Phosphatidylethanolamines and ceramides in the cerebrum of microglia-deficient FIRE mice

FIRE mice carry a deletion of an enhancer within the Csf1r gene and develop without microglia. Cerebrum from male and female FIRE mice was analysed by direct-infusion shotgun lipidomics in negative ion mode. This mode targets phosphatidylethanolamines, including plasmalogens, and ceramides.

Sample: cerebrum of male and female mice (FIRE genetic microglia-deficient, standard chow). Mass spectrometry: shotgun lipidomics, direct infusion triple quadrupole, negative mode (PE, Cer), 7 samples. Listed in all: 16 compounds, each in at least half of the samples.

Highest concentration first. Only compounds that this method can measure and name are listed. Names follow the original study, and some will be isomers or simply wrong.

PE P-18:0/22:6; PE 16:0_22:6; PE P-18:1/22:6; PE P-18:1/18:1; PE P-18:1/20:4; PE P-18:0/22:5; PE P-20:1/18:1; PE 18:1_22:6; PE P-16:0/20:4; PE P-18:1/16:0; PE 16:0_18:1; PE P-18:1/20:0; Cer 18:1;O2/18:0; Cer 18:1;O2/24:1; Cer 18:1;O2/20:0; Cer 18:1;O2/24:0.

The docosahexaenoyl plasmalogen with a stearyl vinyl-ether chain is the most abundant species. It is followed by two other docosahexaenoic-acid ethanolamine lipids, which are typical of neural membranes. Stearoyl ceramide is the main ceramide.